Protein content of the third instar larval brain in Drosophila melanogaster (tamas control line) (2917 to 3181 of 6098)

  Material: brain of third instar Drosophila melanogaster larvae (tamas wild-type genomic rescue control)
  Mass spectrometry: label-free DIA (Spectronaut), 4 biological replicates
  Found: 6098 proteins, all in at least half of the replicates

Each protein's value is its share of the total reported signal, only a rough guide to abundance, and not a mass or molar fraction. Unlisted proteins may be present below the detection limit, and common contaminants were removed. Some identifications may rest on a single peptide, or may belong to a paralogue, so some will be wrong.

Uncharacterized protein, isoform B (Dmel\CG9727): 31 ppm; Serine protease inhibitor 27A (Spn27A): 31 ppm; 28S ribosomal protein S31, mitochondrial (mRpS31): 31 ppm; Troponin I (wupA): 31 ppm; Glutathione S transferase O1 (GstO1): 31 ppm; FI02004p (Dmel\CG5290): 31 ppm; RRM domain-containing protein (Dmel\CG3808): 31 ppm; Hinge3, isoform B (hng3): 31 ppm; Ankyrin repeat domain-containing protein 54 (Dmel\CG10809): 31 ppm; LD23434p (Ccdc6): 31 ppm; Endopeptidase S2P (S2P): 31 ppm; Semaphorin-2A (Sema2a): 31 ppm; Cap-specific mRNA (nucleoside-2'-O-)-methyltransferase 1 (Cmtr1): 31 ppm; IP04187p (witty): 31 ppm; SD21168p (Gns): 31 ppm; Ribosomal protein (mRpL36): 31 ppm; Lnk, isoform E (Lnk): 31 ppm; LD21067p (PAPLA1): 31 ppm; Protein furry (fry): 31 ppm; FI07225p (Ski6): 30 ppm; Lost PHDs of trr, isoform B (Lpt): 30 ppm; Enhancer of yellow 2 transcription factor (e(y)2): 30 ppm; WD repeat-containing protein 20 homolog (Wdr20): 30 ppm; GH28721p (Dmel\CG9451): 30 ppm; Epithelial membrane protein, isoform E (emp): 30 ppm; ADP-ribosylation factor 6 (Arf6): 30 ppm; Leucine-rich-repeats and calponin homology domain protein, isoform B (Lrch): 30 ppm; BcDNA.GH08860 (Tps1): 30 ppm.
Conserved oligomeric Golgi complex subunit 8 (Cog8): 30 ppm; Dolichol-phosphate mannosyltransferase subunit 3 (Dpm3): 30 ppm; Rhodanese domain-containing protein CG4456 (CG4456): 30 ppm; Cubilin homolog (Cubn): 30 ppm; CWF19-like protein 1 homolog (CG7741): 30 ppm; GEO08281p1 (Dmel\CG8066): 30 ppm; Mediator of RNA polymerase II transcription subunit 23 (MED23): 30 ppm; 39S ribosomal protein L17, mitochondrial (mRpL17): 30 ppm; Methionine--tRNA ligase, mitochondrial (MetRS-m): 30 ppm; RE12890p (BcDNA:RE12890): 30 ppm; DNA replication complex GINS protein PSF3 (Psf3): 30 ppm; GTPase Era, mitochondrial (Dmel\CG7488): 30 ppm; Ras-related protein Rab-14 (Rab14): 30 ppm; Serine/threonine-protein phosphatase 2A activator (Ptpa): 30 ppm; FI16515p1 (Syn2): 30 ppm; GH17623p (CG3364): 30 ppm; LD15323p (Snx17): 30 ppm; GM01152p (Dmel\CG3040): 30 ppm; Glutathione S-transferase D2 (GstD2): 30 ppm; GH17516p (Dmel\CG8768): 30 ppm; Protein bicaudal D (BicD): 30 ppm; Pre-mRNA-processing factor 31 (Prp31): 30 ppm; SoxNeuro, isoform B (SoxN): 30 ppm; Frataxin homolog, mitochondrial (fh): 30 ppm; E3 ubiquitin-protein ligase Kcmf1 (Kcmf1): 30 ppm; Ran-binding protein 16 (Ranbp16): 30 ppm; Transcription termination factor, mitochondrial (mTTF): 30 ppm; Gelsolin (Gel): 30 ppm.
Peptidyl-prolyl cis-trans isomerase (cg11777): 30 ppm; Protein hook (hook): 30 ppm; Ionotropic receptor 60d (Ir60d): 30 ppm; Arginyl-tRNA synthetase (ArgRS-m): 30 ppm; EG:100G10.3 protein (eIF2Bbeta): 30 ppm; NIF3-like protein 1 (anon-35F/36A): 30 ppm; IP01247p (Dmel\CG17385): 30 ppm; Restin homolog (CLIP-190): 30 ppm; RE31204p (Dmel\CG30094): 30 ppm; Kinetochore protein NDC80 (Ndc80): 30 ppm; Phenoloxidase-activating factor 2 (Sph35): 30 ppm; Complex I assembly factor TIMMDC1, mitochondrial (Timmdc1): 30 ppm; Syntrophin-like 1, isoform C (Syn1): 30 ppm; tRNA (cytidine(32)-2'-O)-methyltransferase (Trm7-32): 30 ppm; Uncharacterized protein, isoform E (Dmel\CG4829): 30 ppm; Protein OPI10 homolog (CG13926): 30 ppm; Neurobeachin (rg): 30 ppm; GH10002p (Dmel\CG6013): 30 ppm; Dimethylargininase (Dmel\CG1764): 30 ppm; BcDNA.LD24702 (spd-2): 29 ppm; Helicase domino (dom): 29 ppm; RE07815p (Ugt317A1): 29 ppm; LD23187p (Dmel\CG6686): 29 ppm; Copper homeostasis protein cutC homolog (CG6136): 29 ppm; SD17974p (EG:125H10.1): 29 ppm; Dynactin 5, p25 subunit (DCTN5-p25): 29 ppm; Pre-mRNA-splicing factor 38 (Dmel\CG1622): 29 ppm; Black match, isoform H (bma): 29 ppm.
Chaperone Ric-8 (ric8a): 29 ppm; Protein yellow (yellow-b): 29 ppm; Diphosphomevalonate decarboxylase (Mvd): 29 ppm; N-alpha-acetyltransferase 35, NatC auxiliary subunit homolog (Naa35): 29 ppm; Mitochondrial fission 1 protein (Fis1): 29 ppm; LP11564p (CG9545): 29 ppm; Epoxide hydrolase (Jheh3): 29 ppm; DAZ-associated protein 2 (Dmel\CG34125): 29 ppm; E3 ubiquitin-protein ligase Bre1 (Bre1): 29 ppm; Klaroid protein (koi): 29 ppm; Moca-cyp, isoform A (Moca-cyp): 29 ppm; Guanosine-3',5'-bis(diphosphate) 3'-pyrophosphohydrolase MESH1 (Mesh1): 29 ppm; General transcription factor IIF subunit 1 (TfIIFalpha): 29 ppm; Uncharacterized protein, isoform A (Dmel\CG18858): 29 ppm; Neosin, isoform A (Neos): 29 ppm; DNA helicase (ADD1): 29 ppm; Immediate early response 3-interacting protein 1 (Dmel\CG32069): 29 ppm; Mannose-P-dolichol utilization defect 1 protein homolog (CG3792): 29 ppm; SOSS complex subunit C homolog (CG42374): 29 ppm; RE59932p (Dmel\CG12121): 29 ppm; Uncharacterized protein, isoform A (6959): 29 ppm; BcDNA.GH07269 (Dmel\CG31705): 29 ppm; LD21943p (CG13372): 29 ppm; Uncharacterized protein, isoform A (Dmel\CG10226): 29 ppm; Serine/threonine-protein kinase PAK mbt (mbt): 29 ppm; Actin-related protein 8 (Arp8): 29 ppm; Glycerol kinase (Dmel\CG8298): 29 ppm; Dgp-1, isoform A (Dgp-1): 29 ppm.
Trivet, isoform F (trv): 28 ppm; Apolipoprotein lipid transfer particle (Apoltp): 28 ppm; LP02352p (Dmel\CG18596): 28 ppm; E3 ubiquitin-protein ligase RNF181 homolog (CG7694): 28 ppm; Hyrax (hyx): 28 ppm; CAP, isoform V (CAP): 28 ppm; Tyrosine-protein kinase Btk (Btk): 28 ppm; DEAD box protein 21E2 (Dbp21E2): 28 ppm; Cleavage and polyadenylation specificity factor 73 (Cpsf73): 28 ppm; GH08991p (Dmel\CG4287): 28 ppm; CHIP (Chi): 28 ppm; Exocyst complex component 4 (Sec8): 28 ppm; GH14155p (Nepl14): 28 ppm; Caspase-1 (Dcp-1): 28 ppm; FLICE-associated huge protein, isoform A (FLASH): 28 ppm; Trafficking protein particle complex subunit (Bet5): 28 ppm; CDK-activating kinase assembly factor MAT1 (Mat1): 28 ppm; 5'-3' exoribonuclease 1 (pcm): 28 ppm; DNA-binding protein Ewg (ewg): 28 ppm; Mediator of RNA polymerase II transcription subunit 30 (MED30): 28 ppm; Transportin-3 (Tnpo-SR): 28 ppm; Decaprenyl diphosphate synthase subunit 2, isoform A (Pdss2): 28 ppm; NADH dehydrogenase [ubiquinone] 1 beta subcomplex subunit 7 (ND-B18): 28 ppm; Exosome complex component 10 homolog (Rrp6): 28 ppm; Carnosine N-methyltransferase unmet (unmet): 28 ppm; Zinc finger CCHC domain-containing protein 8 homolog (CG4622): 28 ppm; LP16634p (Nepl6): 28 ppm; FI11325p (Dmel\CG5567): 28 ppm.
palmitoyl-protein hydrolase (Dmel\CG6567): 28 ppm; Moesin/ezrin/radixin homolog 1 (yrt): 28 ppm; Poly [ADP-ribose] polymerase (Parp): 28 ppm; SD26038p (Sat): 28 ppm; Asator, isoform H (Asator): 28 ppm; Transcription initiation factor TFIID subunit 2 (Taf2): 28 ppm; Cuticular protein 64Ab (Cpr64Ab): 28 ppm; FI02094p (rumpel): 28 ppm; DNA-directed RNA polymerase III subunit (Polr3G): 28 ppm; GEO09638p1 (Dmel\CG12519): 28 ppm; Tryptophanyl-tRNA synthetase (TrpRS-m): 28 ppm; Protein ultraspiracle (usp): 28 ppm; Quaking related 54B, isoform E (qkr54B): 28 ppm; V-type proton ATPase subunit S1 (VhaAC45): 28 ppm; Protein Dr1 (NC2beta): 28 ppm; Cytochrome P450 6g1 (Cyp6g1): 28 ppm; CG12909 protein (Dmel\CG12909): 28 ppm; BRCA2-interacting transcriptional repressor EMSY (EMSY): 28 ppm; FI06015p (r-cup): 28 ppm; Latrophilin Cirl (Cirl): 28 ppm; LD36945p (Dmel\CG16812): 28 ppm; MOB kinase activator-like 4 (Mob4): 28 ppm; Probable Rho GTPase-activating protein CG5521 (CG5521): 28 ppm; Zinc transporter foi (foi): 28 ppm; Protein wntless (wls): 27 ppm; LD10434p (Dmel\CG6769): 27 ppm; GM04645p (Ugt302C1): 27 ppm; Cytokine receptor (dome): 27 ppm.
Protein ST7 homolog (CG3634): 27 ppm; Protein N-terminal glutamine amidohydrolase (tun): 27 ppm; FI21235p1 (gi23171351): 27 ppm; LD47970p (anon-WO0172774.58): 27 ppm; Histone acetyltransferase (Gcn5): 27 ppm; Discs overgrown protein kinase (dco): 27 ppm; Dishevelled associated activator of morphogenesis, isoform D (DAAM): 27 ppm; Thiamine diphosphokinase (Dmel\CG14721): 27 ppm; IP18173p (Sec20): 27 ppm; RE15216p (Dmel\CG33217): 27 ppm; Entomoglyceroporin 4, isoform F (Eglp4): 27 ppm; Receptor protein-tyrosine kinase (Egfr): 27 ppm; Axotactin (axo): 27 ppm; RE69557p (SLC22A): 27 ppm; Carbonyl reductase, isoform A (Dmel\CG11200): 27 ppm; COMM domain-containing protein 3 (Dmel\CG12106): 27 ppm; RE50040p (Dmel\CG5510): 27 ppm; Sugar phosphate phosphatase (Dmel\CG2921): 27 ppm; Sno oncogene, isoform B (Snoo): 27 ppm; CG10200 (hui): 27 ppm; LD13895p (velo): 27 ppm; Receptor protein-tyrosine kinase (Eph): 27 ppm; Dorsal interacting protein 3 (Dlip3): 27 ppm; FGE-sulfatase domain-containing protein (Dmel\CG7049): 27 ppm; GEO08385p1 (Dmel\CG5934): 27 ppm; Josephin-like protein (Josd): 27 ppm; Homeotic protein distal-less (Dll): 27 ppm; DET1- and DDB1-associated protein 1 (CG6537): 27 ppm.
Uncharacterized protein, isoform D (Dmel\CG8478): 27 ppm; Uncharacterized protein, isoform C (Dmel\CG2186): 27 ppm; Probable RNA-binding protein EIF1AD (CG31957): 27 ppm; FI21445p1 (Dmel\CG30158): 27 ppm; Probable dimethyladenosine transferase (CG11837): 27 ppm; Ribosome maturation protein SBDS (Sbds): 27 ppm; Protein MAK16 homolog (Rbm13): 27 ppm; Probable ATP-dependent RNA helicase CG8611 (CG8611): 27 ppm; Liprin-alpha, isoform C (Liprin-alpha): 27 ppm; Dolichyl-diphosphooligosaccharide--protein glycotransferase (Stt3B): 27 ppm; Sterol regulatory element-binding protein cleavage-activating protein (SCAP): 27 ppm; Uncharacterized protein, isoform K (CG6448): 27 ppm; Protein numb (numb): 27 ppm; AMP-activated protein kinase alpha subunit, isoform A (AMPKalpha): 27 ppm; GEO08456p1 (Dmel\CG30373): 27 ppm; Inner nuclear membrane protein Man1 (MAN1): 27 ppm; Vesicle transport protein (Dmel\CG33635): 27 ppm; Probable cytochrome P450 6d4 (Cyp6d4): 27 ppm; Tectonin beta-propeller repeat-containing protein (Pex23): 27 ppm; FI03455p (CG2396): 27 ppm; Uncharacterized protein, isoform B (BcDNA:GH02340): 27 ppm; Protein-lysine N-trimethyltransferase SMYD5 (Smyd5): 27 ppm; Mitochondrial ribosomal protein L48, isoform A (mRpL48): 27 ppm; LD07883p (Dmel\CG10375): 27 ppm; Syndecan (Sdc): 27 ppm; Serine/threonine-protein kinase RIO3 (Dmel\CG3008): 27 ppm; Mothers against decapentaplegic homolog (Med): 27 ppm; CG16985 protein (BcDNA:RE30174): 27 ppm.
Chloride channel protein (ClC-b): 26 ppm; Alpha-mannosidase (alpha-Man-IIb): 26 ppm; LD30439p (Dmel\CG12608): 26 ppm; Protein-L-isoaspartate(D-aspartate) O-methyltransferase (Pcmt): 26 ppm; Uncharacterized protein, isoform B (CG11572): 26 ppm; LD24657p (DmP29): 26 ppm; FI07245p (Vmat): 26 ppm; Uncharacterized protein, isoform F (CT33918): 26 ppm; YEATS domain-containing protein 4 (Gas41): 26 ppm; Calcineurin subunit B type 2 (CanB2): 26 ppm; mRNA-capping enzyme (mRNA-cap): 26 ppm; RE68347p (Dmel\CG14253): 26 ppm; Protein odr-4 homolog (CG10616): 26 ppm; Exocyst complex component 8 (Exo84): 26 ppm; Sulfite oxidase, mitochondrial (shop): 26 ppm; Oxysterol-binding protein (Dmel\CG3860): 26 ppm; Pre-mRNA-splicing factor Slu7 (Slu7): 26 ppm; RE12101p (WASp): 26 ppm; DCN1-like protein 4 (SCCRO4): 26 ppm; Combover, isoform D (cmb): 26 ppm; DDRGK domain-containing protein 1 (Ddrgk1): 26 ppm; EG:BACR25B3.9 protein (Klp3A): 26 ppm; GH14561p (Vps24): 26 ppm; RH08992p (BcDNA:RH08992): 26 ppm; LD25952p (Acbp7): 26 ppm; GH12023p (Dmel\CG10286): 26 ppm; Anion exchange protein (Ndae1): 26 ppm; Protein FAM98B (Dmel\CG5913): 26 ppm.
ER membrane protein complex subunit 8/9 homolog (EMC8-9): 26 ppm; Histone acetyltransferase (enok): 26 ppm; Histone deacetylase complex subunit SAP18 (Bin1): 26 ppm; Ras-related protein Rac2 (Rac2): 26 ppm; Protein Aatf (Aatf): 26 ppm; Procollagen-proline 4-dioxygenase (PH4alphaEFB): 26 ppm; Large ribosomal subunit protein bL9m (mRpL9): 26 ppm; GEO07291p1 (Obp99c): 26 ppm; Vacuolar protein-sorting-associated protein 36 (Vps36): 26 ppm; Histone acetyltransferase (nej): 26 ppm; Augmin complex subunit dgt5 (dgt5): 26 ppm; GPI ethanolamine phosphate transferase 3 (PIG-O): 26 ppm; Chromosome associated protein G, isoform F (Cap-G): 26 ppm.